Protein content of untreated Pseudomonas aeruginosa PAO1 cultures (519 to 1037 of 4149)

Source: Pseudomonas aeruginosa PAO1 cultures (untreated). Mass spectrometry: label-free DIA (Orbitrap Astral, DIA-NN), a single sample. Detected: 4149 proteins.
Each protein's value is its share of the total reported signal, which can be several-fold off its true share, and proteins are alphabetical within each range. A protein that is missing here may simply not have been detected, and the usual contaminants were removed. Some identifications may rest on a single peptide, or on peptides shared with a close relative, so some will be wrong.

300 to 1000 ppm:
symbol	accession	name
amgR	Q9HTY9	DNA-binding dual transcriptional regulator OmpR
amiB	Q51416	ATP-dependent protease ATP-binding subunit-like protein AmiB
argJ	Q9HW04	Arginine biosynthesis bifunctional protein ArgJ
asd	Q51344	Aspartate-semialdehyde dehydrogenase
astA	P80357	Arginine N-succinyltransferase subunit alpha
bauC	Q9I702	Malonate-semialdehyde dehydrogenase
bcp	Q9I4W5	thioredoxin-dependent peroxiredoxin
bfrB	Q9HY79	Bacterioferritin BfrB
braG	P21630	High-affinity branched-chain amino acid transport ATP-binding protein BraG
carB	P38100	Carbamoyl phosphate synthase large chain
ccoP2	Q9I3G2	Cbb3-type cytochrome c oxidase subunit
clpA	Q9I0L8	ATP-binding protease component ClpA
cpoB	G3XDB2	Cell division coordinator CpoB
cysE	Q9HXI6	serine O-acetyltransferase
cysNC	O50274	Bifunctional enzyme CysN/CysC
dadA1	Q9HTQ0	D-amino acid dehydrogenase 1
dadX	Q9HTQ2	Alanine racemase, catabolic
ddlB	Q9LCT6	D-alanine--D-alanine ligase B
def	Q9I7A8	Peptide deformylase
dhcA	Q9I2B0	3-oxoadipate CoA-transferase
estA	O33407	Esterase EstA
fabF1	G3XDA2	3-oxoacyl-[acyl-carrier-protein] synthase 2
fabY	Q9HU15	Beta-ketoacyl-[acyl-carrier-protein] synthase FabY
fleQ	G3XCV0	Transcriptional regulator FleQ
folE2	Q9I351	GTP cyclohydrolase 1 2
ftsH	Q9HV48	ATP-dependent zinc metalloprotease FtsH
ftsZ	P47204	Cell division protein FtsZ
fusB	Q9I244	Elongation factor G 2
gatA	Q9HVT8	Glutamyl-tRNA(Gln) amidotransferase subunit A
gatB	Q9HVT7	Aspartyl/glutamyl-tRNA(Asn/Gln) amidotransferase subunit B
glmM	Q9HV50	Phosphoglucosamine mutase
glmS	Q9HT25	Glutamine--fructose-6-phosphate aminotransferase [isomerizing]
glmU	Q9HT22	Bifunctional protein GlmU
gltX	Q9XCL6	Glutamate--tRNA ligase
gpmI	Q9HU53	2,3-bisphosphoglycerate-independent phosphoglycerate mutase
greA	Q9HV46	Transcription elongation factor GreA
gshB	Q9I697	Glutathione synthetase
hisS	Q9HXJ5	Histidine--tRNA ligase
hitA	Q9HVA8	Ferric iron-binding periplasmic protein HitA
hom	P29365	Homoserine dehydrogenase
ihfB	Q51473	Integration host factor subunit beta
ileS	Q9HVM4	Isoleucine--tRNA ligase
ilvH	Q9HVA1	Acetolactate synthase small subunit
ilvI	Q9HVA0	Acetolactate synthase
imm2	Q06579	Pyocin-S2 immunity protein
iscU	Q9HXI9	Iron-sulfur cluster assembly scaffold protein IscU
ispB	Q9HVL5	Octaprenyl diphosphate synthase
kdsA	Q9ZFK4	2-dehydro-3-deoxyphosphooctonate aldolase
ldh	Q9HYI7	Leucine dehydrogenase
lepB	Q9I5G7	Signal peptidase I
liuB	Q9I297	Methylcrotonyl-CoA carboxylase, beta-subunit
lon	Q9I5F9	Lon protease
lptE	Q9HX32	LPS-assembly lipoprotein LptE
lpxO2	Q9I522	Lipopolysaccharide biosynthetic protein LpxO2
nadE	Q9HUP3	NH(3)-dependent NAD(+) synthetase
napA	Q9I4G3	Periplasmic nitrate reductase
nrdA	Q9I4I1	Ribonucleoside-diphosphate reductase
nuoB	Q9I0K0	NADH-quinone oxidoreductase subunit B
nuoE	Q9I0J8	NADH-quinone oxidoreductase subunit E
nuoF	Q9I0J7	NADH-quinone oxidoreductase subunit F
nuoH	Q9I0J5	NADH-quinone oxidoreductase subunit H
nuoI	Q9I0J4	NADH-quinone oxidoreductase subunit I
opr86	Q9HXY4	Outer membrane protein assembly factor BamA
oprB	Q51485	Porin B
PA0055	Q9I777	DUF1993 domain-containing protein
PA0070	Q9I762	Glycine zipper domain-containing protein
PA0177	Q9I6V5	Chemotaxis protein CheW
PA0250	Q9I6N9	CBS domain-containing protein
PA0392	P25254	Uncharacterized protein PA0392
PA0399	Q9I6A1	Cysteine synthase B
PA0446	Q9I672	CoA transferase
PA0462	Q9I656	Retropepsin-like aspartic endopeptidase domain-containing protein
PA0484	Q9I634	Glycine cleavage system transcriptional repressor
PA0506	Q9I612	3-methylmercaptopropionyl-CoA dehydrogenase
PA0659	Q9I5R2	DUF805 domain-containing protein
PA0660	Q9I5R1	Uncharacterized protein
PA0744	Q9I5I5	3-hydroxyisobutyryl-CoA hydrolase
PA0794	Q9I5E4	aconitate hydratase
PA0856	Q9I585	DUF2059 domain-containing protein
PA0946	Q9I512	DUF2066 domain-containing protein
PA0950	Q9I508	Arsenate reductase
PA0953	Q9I505	Probable thioredoxin
PA1009	Q9I4W4	Glycine cleavage system transcriptional repressor
PA1064	Q9I4R0	Lipoprotein
PA1340	Q9I404	Glutamate/aspartate import permease protein GltK
PA1341	Q9I403	Amino acid ABC transporter membrane protein
PA1533	Q9I3I0	Nucleoid-associated protein PA1533
PA1550	Q9I3G7	FixH family protein
PA1551	Q9I3G6	Probable ferredoxin
PA1828	Q9I2R7	Probable short-chain dehydrogenase
PA2044	Q9I271	Cysteine protease
PA2462	Q9I120	Filamentous haemagglutinin FhaB/tRNA nuclease CdiA-like TPS domain-containing protein
PA2551	Q9I0T3	Probable transcriptional regulator
PA2554	Q9I0T0	Probable short-chain dehydrogenase
PA2765	Q9I078	Dyp-type peroxidase C-terminal domain-containing protein
PA2770	Q9I073	Uncharacterized isomerase PA2770
PA2953	Q9HZP5	Electron transfer flavoprotein-ubiquinone oxidoreductase
PA2980	Q9HZM4	UPF0434 protein PA2980
PA3004	Q9HZK1	S-methyl-5'-thioinosine phosphorylase
PA3022	Q9HZI4	MOSC domain-containing protein
PA3205	Q9HZ35	LTXXQ domain protein
PA3236	Q9HZ04	Probable glycine betaine-binding protein
PA3241	Q9HYZ9	PNPLA domain-containing protein
PA3250	Q9HYZ0	ABC transporter substrate-binding protein
PA3286	Q9HYV7	Beta-ketodecanoyl-[acyl-carrier-protein] synthase
PA3416	Q9HYI9	2-oxoisovalerate dehydrogenase subunit beta
PA3440	Q9HYG6	SMc04008-like domain-containing protein
PA3613	Q9HY13	Xylulose 5-phosphate/Fructose 6-phosphate phosphoketolase N-terminal domain-containing protein
PA3674	Q9HXW6	Lipoprotein
PA3729	Q9HXR3	Flotillin family protein
PA3731	Q9HXR1	PspA/IM30 family protein
PA3753	P40882	Uncharacterized protein PA3753
PA3924	Q9HX89	Probable medium-chain acyl-CoA ligase
PA3965	Q9HX51	Probable transcriptional regulator
PA3998	Q9X6V8	UPF0250 protein PA3998
PA4133	Q9HWP8	cytochrome-c oxidase
PA4180	Q9HWK1	Probable acetolactate synthase large subunit
PA4222	Q9HWG7	Probable ATP-binding component of ABC transporter
PA4328	Q9HW73	UspA domain-containing protein
PA4362	Q9HW39	Saccharopine dehydrogenase NADP binding domain-containing protein
PA4426	Q9HVY9	BON domain-containing protein
PA4434	Q9HVY1	Protein tas
PA4454	Q9HVW3	Mce/MlaD domain-containing protein
PA4500	Q9HVS1	Dipeptide-binding protein
PA4533	Q9HVP4	FAD/FMN-containing dehydrogenase
PA4701	Q9HV96	Aminoglycoside phosphotransferase domain-containing protein
PA4880	Q9HUT3	ferroxidase
PA5220	Q9HTX0	Uncharacterized protein
PA5314	Q9HTP0	(S)-ureidoglycine aminohydrolase cupin domain-containing protein
PA5378	Q9HTI6	ABC-type glycine betaine transport system substrate-binding domain-containing protein
PA5396	Q9HTG8	Membrane dipeptidase
PA5435	Q9HTD1	Probable transcarboxylase subunit
PA5523	Q9HT50	Probable aminotransferase
pepP	Q9HTW6	Xaa-Pro aminopeptidase
pgi	Q9HV67	Glucose-6-phosphate isomerase
pheT	Q9I0A4	Phenylalanine--tRNA ligase beta subunit
phzF1	O69754	Trans-2,3-dihydro-3-hydroxyanthranilate isomerase
pilJ	P42257	Protein PilJ
pilQ	P34750	Fimbrial assembly protein PilQ
ppiA	Q59641	Peptidyl-prolyl cis-trans isomerase A
ppiC2	Q9HWK5	Peptidyl-prolyl cis-trans isomerase C
ppnP	Q9I3E3	Pyrimidine/purine nucleoside phosphorylase
prpD	Q9I5E6	2-methylcitrate dehydratase
pslD	Q9I1N5	PslD
ptsN	Q9HVV4	Nitrogen regulatory protein
purE	P72157	N5-carboxyaminoimidazole ribonucleotide mutase
purF	Q51342	Amidophosphoribosyltransferase
purM	Q9I513	Phosphoribosylformylglycinamidine cyclo-ligase
putA	Q9I5F6	Bifunctional protein PutA
pyrC	P72170	Dihydroorotase
pyrC'	Q51551	Dihydroorotase-like protein
rdgC	Q9HYX7	Recombination-associated protein RdgC
recA	P08280	Protein RecA
rmf	Q9HZF9	Ribosome modulation factor
rmlA	Q9HU22	Glucose-1-phosphate thymidylyltransferase
rmlC	Q9HU21	dTDP-4-dehydrorhamnose 3,5-epimerase
roxR	Q9HVS8	RoxR
rpe	Q9I5T1	Ribulose-phosphate 3-epimerase
rsfS	Q9HX22	Ribosomal silencing factor RsfS
sbp	Q9I6K7	Sulfate-binding protein
serC	Q9HZ66	Phosphoserine aminotransferase
serS	Q9I0M6	Serine--tRNA ligase
slyD	Q9I5A3	Peptidyl-prolyl cis-trans isomerase
thrC	P29363	Threonine synthase
trpB	P07345	Tryptophan synthase beta chain
trpS	Q9HVX6	Tryptophan--tRNA ligase
trxB1	Q9I0M2	Thioredoxin reductase
typA	Q9HU67	Large ribosomal subunit assembly factor BipA
ubiK	Q9HTR5	Ubiquinone biosynthesis accessory factor UbiK
upp	Q9HVE6	Uracil phosphoribosyltransferase
uvrB	P72174	UvrABC system protein B
valS	Q9HXH0	Valine--tRNA ligase
yfiB	Q9I4L6	Outer-membrane lipoprotein YfiB
zipA	Q9I3I5	Cell division protein ZipA

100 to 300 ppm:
gene	accession	protein name
algW	A5JJ04	AlgW
amiC	P27017	Aliphatic amidase expression-regulating protein
amn	Q9HX46	AMP nucleosidase
ampC	P24735	Beta-lactamase
anr	P23926	Transcriptional activator protein anr
apaG	Q9I5U6	Protein ApaG
apeB	Q9HYZ3	Probable M18 family aminopeptidase 2
arcD	P18275	Arginine/ornithine antiporter
argB	Q9HTN2	Acetylglutamate kinase
argC	Q9I5Q9	N-acetyl-gamma-glutamyl-phosphate reductase
argE	Q9HTY4	Acetylornithine deacetylase
aroB	P34002	3-dehydroquinate synthase
aroC	Q9I344	Chorismate synthase
aspP	Q9HUJ4	ADP-ribose pyrophosphatase
bamE	O68562	Outer membrane protein assembly factor BamE
betA	Q9HTJ2	Oxygen-dependent choline dehydrogenase
bioA	Q9I693	Adenosylmethionine-8-amino-7-oxononanoate aminotransferase
braE	P21628	High-affinity branched-chain amino acid transport system permease protein BraE
braF	P21629	High-affinity branched-chain amino acid transport ATP-binding protein BraF
cbrB	Q9HV73	Alginate biosynthesis transcriptional regulatory protein AlgB
cheB1	O87125	Protein-glutamate methylesterase/protein-glutamine glutaminase 1
cheR1	O87131	Chemotaxis protein methyltransferase 1
cioB	G3XD05	Cyanide insensitive terminal oxidase
cmpX	Q9ZIH0	Small-conductance mechanosensitive channel
coaD	Q9I6D1	Phosphopantetheine adenylyltransferase
cspD	Q9I0L6	Cold shock-like protein CspD
csrA	O69078	Translational regulator CsrA
ctpM	Q9I0I6	Methyl-accepting chemotaxis protein CtpM
cysD	O50273	Sulfate adenylyltransferase subunit 2
dapB	P38103	4-hydroxy-tetrahydrodipicolinate reductase
dgcA	Q9HTG6	DgcA, Dimethylglycine catabolism
dnaA	Q9I7C5	Chromosomal replication initiator protein DnaA
dsbC	G3XD17	Thiol:disulfide interchange protein
dxs	Q9KGU7	1-deoxy-D-xylulose-5-phosphate synthase
erdR	Q9HY22	Response regulator ErdR
fabZ	Q9HXY7	3-hydroxyacyl-[acyl-carrier-protein] dehydratase FabZ
fadA	Q9HZJ3	3-ketoacyl-CoA thiolase
fdhA	Q9HTE3	Glutathione-independent formaldehyde dehydrogenase
fdnG	Q14T72	Formate dehydrogenase-O, major subunit
ffh	Q9HXP8	Signal recognition particle protein
fleN	G3XD64	Antiactivator FleN
fliM	Q51465	Flagellar motor switch protein FliM
fmt	O85732	Methionyl-tRNA formyltransferase
folD	Q9I2U6	Bifunctional protein FolD
ftnA	Q9HWF9	Bacterial ferritin
ftsX	Q9I6B9	Cell division protein FtsX
fumC1	Q9I587	Fumarate hydratase class II 1
gap	P27726	Glyceraldehyde-3-phosphate dehydrogenase
gcvT	Q9HTX5	Aminomethyltransferase
ggt	Q9I406	Glutathione hydrolase proenzyme
gloA	Q9HU72	Lactoylglutathione lyase
gloB	Q9I2T1	Hydroxyacylglutathione hydrolase
glyA1	Q9HTE9	Serine hydroxymethyltransferase 1
glyS	Q9I7B8	Glycine--tRNA ligase beta subunit
gor	P23189	Glutathione reductase
gpsA	Q9I3A8	Glycerol-3-phosphate dehydrogenase [NAD(P)+]
hemC	Q60169	Porphobilinogen deaminase
hisA	Q9HU43	1-(5-phosphoribosyl)-5-[(5-phosphoribosylamino)methylideneamino] imidazole-4-carboxamide isomerase
hisB	Q9HU41	Imidazoleglycerol-phosphate dehydratase
hisD	Q9HVW9	Histidinol dehydrogenase
hisG	Q9HVW8	ATP phosphoribosyltransferase
hisH1	Q9HU42	Imidazole glycerol phosphate synthase subunit HisH 1
hisZ	Q9HUM5	ATP phosphoribosyltransferase regulatory subunit
hslV	Q9HUC6	ATP-dependent protease subunit HslV
hutF	Q9HU77	Formimidoylglutamate deiminase
hutG	Q9HU92	N-formylglutamate deformylase
hutH	Q9HU85	Histidine ammonia-lyase
ibpA	Q9HZ98	Heat-shock protein IbpA
ilvD	Q9I6E0	Dihydroxy-acid dehydratase
iscA	Q9HXJ0	Iron-binding protein IscA
ispG	Q9HXJ4	4-hydroxy-3-methylbut-2-en-1-yl diphosphate synthase (flavodoxin)
lecA	Q05097	PA-I galactophilic lectin
lepA	Q9I5G8	Elongation factor 4
leuB	Q51375	3-isopropylmalate dehydrogenase
lhpD	Q9I492	Delta(1)-pyrroline-2-carboxylate/Delta(1)-piperideine-2-carboxylate reductase
liuC	Q9I298	3-methylglutaconyl-CoA hydratase
liuE	Q9I2A0	3-hydroxy-3-isohexenylglutaryl-CoA/hydroxy-methylglutaryl-CoA lyase
lolA	Q9I0M4	Outer-membrane lipoprotein carrier protein
lppL	P17323	Lipopeptide
lrp	Q9HTP6	Leucine-responsive regulatory protein
lysA	P19572	Diaminopimelate decarboxylase
maeA	Q9HYD5	NAD-dependent malic enzyme
map	Q9HXY1	Methionine aminopeptidase
mcpN	Q9I055	Methyl-accepting chemotaxis protein McpN
metF	Q9I687	Methylenetetrahydrofolate reductase
metG	Q9HYC7	Methionine--tRNA ligase
metY	Q9HUE4	Homocysteine synthase
metZ	P55218	O-succinylhomoserine sulfhydrylase
mexH	Q9HWH5	Probable Resistance-Nodulation-Cell Division (RND) efflux membrane fusion protein
mnmA	Q9I0L2	tRNA-specific 2-thiouridylase MnmA
moaB2	Q9HZH7	Molybdenum cofactor biosynthesis protein B
mtnD	Q9I341	Acireductone dioxygenase
mucB	P38108	Sigma factor AlgU regulatory protein MucB
mupP	Q9HZ62	N-acetylmuramic acid 6-phosphate phosphatase
murC	Q9HW02	UDP-N-acetylmuramate--L-alanine ligase
murD	Q9HVZ9	UDP-N-acetylmuramoylalanine--D-glutamate ligase
murE	Q59650	UDP-N-acetylmuramoyl-L-alanyl-D-glutamate--2,6-diaminopimelate ligase
murU	Q9I5U0	N-acetylmuramate alpha-1-phosphate uridylyltransferase
nagZ	Q9HZK0	Beta-hexosaminidase
napB	Q9I4G4	Periplasmic nitrate reductase, electron transfer subunit
nfuA	Q9I2P8	Fe/S biogenesis protein NfuA
nirM	P00099	Cytochrome c-551
nmoA	Q9HWH9	Nitronate monooxygenase
np20	Q9HT74	Transcriptional regulator np20
nqrA	Q9HZK6	Na(+)-translocating NADH-quinone reductase subunit A
nqrC	Q9HZK8	Na(+)-translocating NADH-quinone reductase subunit C
nqrF	Q9HZL1	Na(+)-translocating NADH-quinone reductase subunit F
nrdJa	Q9HT76	Vitamin B12-dependent ribonucleotide reductase
nrdR	Q9HWX1	Transcriptional repressor NrdR
nuoA2	Q9I0K1	NADH-quinone oxidoreductase subunit A 2
nuoM	Q9I0J0	NADH-quinone oxidoreductase subunit M
opmD	Q9HWH3	Probable outer membrane protein
osmC	Q9I773	Osmotically inducible protein OsmC
oxyR	Q9HTL4	OxyR
PA0020	Q9I7A7	LysM domain-containing protein
PA0034	P24908	Putative transcriptional regulator
PA0102	Q9I730	Carbonic anhydrase
PA0128	Q9I704	Protein YjdM
PA0359	Q9I6D5	Multidrug transporter
PA0372	Q9I6C2	Probable zinc protease
PA0387	Q9I6A8	dITP/XTP pyrophosphatase
PA0400	Q9I6A0	Probable cystathionine gamma-lyase
PA0508	Q9I610	3-methylmercaptopropionyl-CoA dehydrogenase
PA0542	Q9I5Z4	DUF1090 domain-containing protein
PA0563	Q9I5X3	DUF805 domain-containing protein
PA0586	Q9I5V1	SpoVR family protein
PA0587	Q9I5V0	UPF0229 protein PA0587
PA0604	Q9I5T4	Probable binding protein component of ABC transporter
PA0743	Q9I5I6	NAD-dependent L-serine dehydrogenase
PA0746	Q9I5I3	Cyclohexane-1-carbonyl-CoA dehydrogenase
PA0759	Q9I5H0	Folate-binding protein
PA0793	Q9I5E5	2-methylaconitate cis-trans isomerase PrpF
PA0833	Q9I5A7	OmpA-like domain-containing protein
PA0918	Q9I539	Cytochrome b561
PA0947	Q9I511	Uncharacterized protein
PA1033	Q9I4U1	Probable glutathione S-transferase
PA1035	Q9I4T9	Water stress and hypersensitive response domain-containing protein
PA1127	Q9I4K8	Probable oxidoreductase
PA1166	Q9I4H1	Dienelactone hydrolase domain-containing protein
PA1184	Q9I4F4	Probable transcriptional regulator
PA1204	Q9I4D4	NAD(P)H-dependent FMN reductase PA1204
PA1287	Q9I457	Glutathione peroxidase
PA1293	Q9I451	Strictosidine synthase conserved region domain-containing protein
PA1297	Q9I447	Probable metal transporter
PA1327	Q9I417	Serine protease
PA1404	Q9I3U0	Uncharacterized protein
PA1440	Q9I3Q7	YecA family protein
PA1458	G3XCT6	Chemotaxis protein CheA
PA1518	Q9I3J5	5-hydroxyisourate hydrolase
PA1597	Q9I3C4	Dienelactone hydrolase domain-containing protein
PA1623	Q9I399	Glutathione S-transferase
PA1673	Q9I352	Bacteriohemerythrin
PA1745	Q9I2Z2	Lipoprotein
PA1748	Q9I2Y9	Probable enoyl-CoA hydratase/isomerase
PA1767	Q9I2X2	Inactive transglutaminase fused to 7 transmembrane helices
PA1821	Q9I2S4	Probable enoyl-CoA hydratase/isomerase
PA1837	Q9I2Q8	DUF934 domain-containing protein
PA1850	Q9I2P5	Probable transcriptional regulator
PA1969	Q9I2D5	Peptidase inhibitor I78 family protein
PA2004	Q9I2A5	GntP family permease
PA2018	G3XCW2	Efflux pump membrane transporter
PA2069	Q9I246	Probable carbamoyl transferase
PA2116	Q9I1Z9	Putative hydro-lyase PA2116
PA2323	Q9I1F5	Probable glyceraldehyde-3-phosphate dehydrogenase
PA2330	Q9I1E8	Acyl-CoA dehydrogenase/oxidase N-terminal domain-containing protein
PA2453	Q9I129	Lipoprotein YgdI/YgdR-like SH3-like domain-containing protein
PA2546	Q9I0T8	Probable ring-cleaving dioxygenase
PA2555	Q9I0S9	Probable AMP-binding enzyme
PA2565	Q9I0S0	DUF1641 domain-containing protein
PA2566	Q9I0R9	FAD/NAD(P)-binding domain-containing protein
PA2582	Q9I0Q4	ProQ/FinO domain-containing protein
PA2631	Q9I0K7	Probable acetyl transferase
PA2699	Q9I0E3	Amidohydrolase 3 domain-containing protein
PA2762	Q9I081	(S)-ureidoglycine aminohydrolase cupin domain-containing protein
PA2826	Q9I017	Glutathione peroxidase
PA2864	Q9HZY2	DoxX family protein
PA2867	Q9HZX9	Probable chemotaxis transducer
PA2883	Q9HZW4	DUF2897 family protein
PA3021	Q9HZI5	Lysozyme inhibitor LprI-like N-terminal domain-containing protein
PA3038	Q9HZH0	Probable porin
PA3046	Q9HZG2	DUF469 domain-containing protein
PA3110	Q9HZA9	SPOR domain-containing protein
PA3173	Q9HZ61	Probable short-chain dehydrogenase
PA3187	Q9HZ51	Probable ATP-binding component of ABC transporter
PA3199	Q9HZ41	YrdC-like domain-containing protein
PA3202	Q9HZ38	YCII-related domain-containing protein
PA3208	Q9HZ32	Putative NAD(P)H nitroreductase
PA3234	Q9HZ06	Cation/acetate symporter ActP
PA3256	Q9HYY4	Probable oxidoreductase
PA3270	Q9HYX1	N-acetyltransferase domain-containing protein
PA3295	Q9HYU8	Probable HIT family protein
PA3330	Q9HYR5	Probable short chain dehydrogenase
PA3332	Q9HYR3	Uncharacterized PhzA/B-like protein PA3332
PA3346	Q9HYP9	Probable two-component response regulator
PA3415	Q9HYJ0	Dihydrolipoamide acetyltransferase component of pyruvate dehydrogenase complex
PA3441	Q9HYG5	Probable molybdopterin-binding protein
PA3455	Q9HYF1	Polyphosphate:AMP phosphotransferase
PA3458	Q9HYE8	Probable transcriptional regulator
PA3469	Q9HYD7	Bacterial bifunctional deaminase-reductase C-terminal domain-containing protein
PA3481	Q9HYC8	Iron-sulfur cluster carrier protein
PA3611	Q9HY15	Secreted protein
PA3614	Q9HY12	MBL fold metallo-hydrolase
PA3694	Q9HXU6	Lipoprotein
PA3696	Q9HXU4	TIGR00266 family protein
PA3795	Q9HXK2	Probable oxidoreductase
PA3797	Q9HXK0	Omega-amidase YafV
PA3801	Q9HXJ6	Ancillary SecYEG translocon subunit
PA3804	Q9HXJ3	HTH cro/C1-type domain-containing protein
PA3819	Q9HXI3	Glycine zipper 2TM domain-containing protein
PA3848	Q9HXF8	C4-dicarboxylate ABC transporter substrate-binding protein
PA3849	Q9HXF7	Nucleoid-associated protein PA3849
PA3859	Q9HXE7	Carboxylesterase
PA3923	Q9HX90	DUF1302 domain-containing protein
PA3983	Q9HX36	Magnesium and cobalt efflux protein CorC
PA4061	Q9HWW7	Thioredoxin
PA4079	Q9HWU9	Probable dehydrogenase
PA4132	Q9HWP9	HTH gntR-type domain-containing protein
PA4199	Q9HWI2	3-methylmercaptopropionyl-CoA dehydrogenase
PA4218	Q9HWG8	Probable transporter
PA4308	Q9HW92	AAA+ ATPase domain-containing protein
PA4317	Q9HW84	Transmembrane protein
PA4322	Q9HW79	AAA+ ATPase domain-containing protein
PA4332	Q9HW69	diguanylate cyclase
PA4364	Q9HW37	Uncharacterized protein
PA4400	Q9HW06	8-oxo-dGTP diphosphatase
PA4423	Q9HVZ2	Penicillin-binding protein activator
PA4465	Q9HVV3	Nucleotide-binding protein PA4465
PA4474	Q9HVU7	Metalloprotease TldD
PA4475	Q9HVU6	CN hydrolase domain-containing protein
PA4489	Q9HVT2	Alpha-2-macroglobulin homolog
PA4491	Q9HVT0	DUF2138 domain-containing protein
PA4497	Q9HVS4	Tripeptide-binding protein
PA4503	Q9HVR8	Probable permease of ABC transporter
PA4505	Q9HVR6	ABC-type dipeptide transporter
PA4564	Q9HVM0	CreA protein
PA4576	Q9HVK8	endopeptidase La
PA4625	Q9HVG6	Filamentous haemagglutinin FhaB/tRNA nuclease CdiA-like TPS domain-containing protein
PA4642	Q9HVF0	Aminopeptidase
PA4659	Q9HVD3	Probable transcriptional regulator
PA4676	Q9HVB9	Carbonic anhydrase
PA4699	Q9HV97	Uncharacterized protein
PA4702	Q9HV95	Pentapeptide repeat-containing protein
PA4735	Q9HV64	DUF748 domain-containing protein
PA4753	P95453	Probable RNA-binding protein PA4753
PA4787	Q9HV21	Probable transcriptional regulator
PA4827	Q9HUY3	Arylamine N-acetyltransferase
PA4961	Q9HUK4	Histidine kinase
PA5005	Q9HUG0	Probable carbamoyl transferase
PA5037	Q9HUD4	SPOR domain-containing protein
PA5080	Q9HUA3	Proline iminopeptidase
PA5130	Q9HU54	Rhodanese domain-containing protein
PA5134	Q9HU50	Probable carboxyl-terminal protease
PA5146	Q9HU38	AsmA domain-containing protein
PA5229	Q9HTW1	EVE domain-containing protein
PA5234	Q9HTV6	Probable oxidoreductase
PA5257	Q9HTT8	HemY N-terminal domain-containing protein
PA5333	Q9HTM4	DUF4870 domain-containing protein
PA5359	Q9HTJ9	Lipoprotein
PA5364	Q9HTJ6	Probable two-component response regulator
PA5371	Q9HTJ3	HotDog ACOT-type domain-containing protein
PA5381	Q9HTI3	Uncharacterized protein
PA5414	Q9HTF0	Uncharacterized protein
PA5436	Q9HTD0	Biotin carboxylase
PA5441	Q9HTC5	Outer membrane assembly lipoprotein YfiO
PA5475	Q9HT95	Acetyltransferase PA5475
PA5481	Q9HT89	Uncharacterized protein PA5481
PA5494	Q9HT79	DUF2782 domain-containing protein
PA5521	Q9HT52	Probable short-chain dehydrogenase
PA5528	Q9HT45	Tim44-like domain-containing protein
panC	Q9HV69	Pantothenate synthetase
parC	Q9HUK1	DNA topoisomerase 4 subunit A
pchF	Q9HWG4	Pyochelin synthetase PchF
pchH	G3XCL8	ABC transporter
pdxH	Q9I4S5	Pyridoxine/pyridoxamine 5'-phosphate oxidase
pdxJ	Q9I5G5	Pyridoxine 5'-phosphate synthase
pfpI	Q9I6D8	Protease PfpI
pheA	Q9HZ67	Bifunctional chorismate mutase/prephenate dehydratase
pheS	Q9I0A3	Phenylalanine--tRNA ligase alpha subunit
phoU	Q51547	Phosphate-specific transport system accessory protein PhoU homolog
phuR	Q9HV88	Heme/hemoglobin uptake outer membrane receptor PhuR
phuT	Q9HV90	Heme-transport protein, PhuT
phzM	Q9HWH2	Phenazine-1-carboxylate N-methyltransferase
pilG	P46384	Protein PilG
pilM	G3XD28	Type IV pilus inner membrane component PilM
pilO	G3XD51	Type IV pilus inner membrane component PilO
pilP	G3XCX7	Type IV pilus inner membrane component PilP
pilT	P24559	Type IV pilus retractation ATPase PilT
ppc	Q9HXV3	Phosphoenolpyruvate carboxylase
pqsE	P20581	2-aminobenzoylacetyl-CoA thioesterase
prc	Q9HYY3	Periplasmic tail-specific protease
proA	Q9HX20	Gamma-glutamyl phosphate reductase
proB	Q9HVL9	Glutamate 5-kinase
proC	P22008	Pyrroline-5-carboxylate reductase
psd	Q9HUK8	Phosphatidylserine decarboxylase proenzyme
pslC	Q9I1N6	dTDP-Rha:alpha-D-Gal-diphosphoundecaprenol alpha-1,3-rhamnosyltransferase
pta	Q9I5A5	Phosphate acetyltransferase
ptsP	G3XD36	phosphoenolpyruvate--protein phosphotransferase
purB	Q9I0K9	Adenylosuccinate lyase
purD	Q9HUV8	Phosphoribosylamine--glycine ligase
purH	Q9HUV9	Bifunctional purine biosynthesis protein PurH
purK	P72158	N5-carboxyaminoimidazole ribonucleotide synthase
purU1	Q9HW87	Formyltetrahydrofolate deformylase
putP	Q9I5F5	Sodium/proline symporter
pxpA2	Q9I203	5-oxoprolinase subunit A 2
pyrE	P50587	Orotate phosphoribosyltransferase
pyrH	O82852	Uridylate kinase
quiP	Q9I4U2	Acyl-homoserine lactone acylase QuiP
rbsR	Q9I2F5	Ribose operon repressor RbsR
relA	Q9I524	GTP pyrophosphokinase
rhlE	Q9I689	ATP-dependent RNA helicase RhlE
ribB	Q9HWX4	3,4-dihydroxy-2-butanone 4-phosphate synthase
rlmB	Q9HUM8	23S rRNA (guanosine-2'-O-)-methyltransferase RlmB
rlmG	Q9HVH4	Ribosomal RNA large subunit methyltransferase G
rluB	Q9HZ55	Ribosomal large subunit pseudouridine synthase B
rnr	Q9HUM7	Ribonuclease R
rph	P50597	Ribonuclease PH
rpoN	P49988	RNA polymerase sigma-54 factor
ruvA	Q51425	Holliday junction branch migration complex subunit RuvA
secG	Q9HV52	Protein-export membrane protein SecG
selD	Q9I383	Selenide, water dikinase
soxB	Q9HTE8	Sarcosine oxidase subunit beta
speD	Q9I5R7	S-adenosylmethionine decarboxylase proenzyme
spoOJ	Q9HT12	Probable chromosome-partitioning protein ParB
spuA	Q9I6J4	gamma-glutamyl-gamma-aminobutyrate hydrolase
sseA	Q9I452	Probable 3-mercaptopyruvate sulfurtransferase
sspA	Q9HVY7	Stringent starvation protein A
tam	Q9I0S1	Trans-aconitate 2-methyltransferase
thiD	Q9HX41	hydroxymethylpyrimidine kinase
thiG	Q9I6B4	Thiazole synthase
tolR	P50599	Tol-Pal system protein TolR
topA	Q9HZJ5	DNA topoisomerase 1
tpiA	Q9HV51	Triosephosphate isomerase
trkA	Q9I7B0	Trk system potassium uptake protein TrkA
trpA	P07344	Tryptophan synthase alpha chain
trpC	P20577	Indole-3-glycerol phosphate synthase
trpE	P20580	Anthranilate synthase component 1
truA	O87016	tRNA pseudouridine synthase A
tyrS2	Q9I5Q3	Tyrosine--tRNA ligase 2
ubiB	Q9HUB8	Probable protein kinase UbiB
waaF	G3XD35	lipopolysaccharide heptosyltransferase II
wspA	Q9HXT3	Probable chemotaxis transducer
xcpQ	P35818	Secretin XcpQ
xthA	Q9I0T9	Exodeoxyribonuclease III
ychF	Q9HVC2	Ribosome-binding ATPase YchF
yidC	Q9HT06	Membrane protein insertase YidC